== Glucosaminic acid ==

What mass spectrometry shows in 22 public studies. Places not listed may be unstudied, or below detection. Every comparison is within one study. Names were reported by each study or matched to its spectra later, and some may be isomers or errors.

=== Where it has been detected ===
  feces (Homo sapiens) [2 studies]
  feces (Mus musculus) [2 studies]
  edible part (Allium sativum) [1 study]
  edible part (Glycine max) [1 study]
  latex (Hevea brasiliensis) [1 study]
  blood plasma (Homo sapiens) [1 study]
  K562 cells (Homo sapiens) [1 study]
  urine (Homo sapiens) [1 study]
  blood (Homo sapiens) [1 study]
  blood serum (Homo sapiens) [1 study]
  pupa (Megachile rotundata) [1 study]
  feces (Mus musculus with Bacteroides acidifaciens) [1 study]
  feces (Mus musculus with Clostridia) [1 study]
  feces (Mus musculus with Escherichia coli) [1 study]
  urine (Mus musculus with Anaerostipes sp.) [1 study]
  urine (Mus musculus with Citrobacter portucalensis) [1 study]
  blood plasma (Mus musculus) [1 study]
  kidney (Mus musculus) [1 study]
  brain (Mus musculus) [1 study]
  liver (Mus musculus) [1 study]
  caryopsis (Oryza sativa) [1 study]
  edible part (Phaseolus vulgaris) [1 study]
  fruit (Phoenix dactylifera) [1 study]
  edible part (Zea mays) [1 study]
  gut (microbial community with Mus musculus) [1 study]
  small intestine contents (microbial community with Mus musculus) [1 study]

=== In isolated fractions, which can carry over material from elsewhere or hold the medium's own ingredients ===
  cultured cells, culture medium (Acutalibacter muris) [1 study]
  cultured cells, culture medium (Akkermansia muciniphila) [1 study]
  cultured cells, culture medium (Bacteroides caecimuris) [1 study]
  cultured cells, culture medium (Bifidobacterium animalis) [1 study]
  cultured cells, culture medium (Blautia coccoides) [1 study]
  cultured cells, culture medium (Clostridium innocuum) [1 study]
  cultured cells, culture medium (Enterocloster clostridioformis) [1 study]
  cultured cells, culture medium (Enterococcus faecalis) [1 study]
  cultured cells, culture medium (Flavonifractor plautii) [1 study]
  cultured cells, culture medium (Limosilactobacillus reuteri) [1 study]
  cultured cells, culture medium (Muribaculum intestinale) [1 study]
  cultured cells, culture medium (Turicimonas muris) [1 study]

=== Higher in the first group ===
  streptomycin treatment vs untreated [cecal contents of adult C57BL/6 mice]: quantified only in Cecum streptomycin (n=4)
  fiber-rich vs fiber-free diet, both germ-free [cecal contents of germ-free BALB/c mice]: quantified only in GF fiber-rich (n=4)
  fiber-rich vs fiber-free diet, both colonized with 14SM [cecal contents of BALB/c mice colonized with a 14-member synthetic human gut microbiota]: quantified only in 14SM fiber-rich (n=4)
  14SM colonization vs germ-free, both on fiber-rich diet [cecal contents of BALB/c mice colonized with a 14-member synthetic human gut microbiota vs cecal contents of germ-free BALB/c mice]: 2x (n=4)
  Enterocloster clostridioformis culture vs uninoculated medium [culture supernatant of Enterocloster clostridioformis grown anaerobically in modified BHI broth vs uninoculated modified BHI broth processed like culture supernatants]: 2.5x (n=4)
  3% D-allulose diet vs control diet [liver of male Wistar rats]: quantified only in D-allulose diet (n=6)
  red-eye pupae vs prepupae [whole pupae of the alfalfa leafcutting bee Megachile rotundata]: 2.3x (n=20)

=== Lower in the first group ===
  Clostridia consortium colonization vs germ-free [feces of germ-free C57BL/6 mice]: 3.5x (n=4)
  melanized pupae vs red-eye pupae [whole pupae of the alfalfa leafcutting bee Megachile rotundata]: 2.8x (n=20)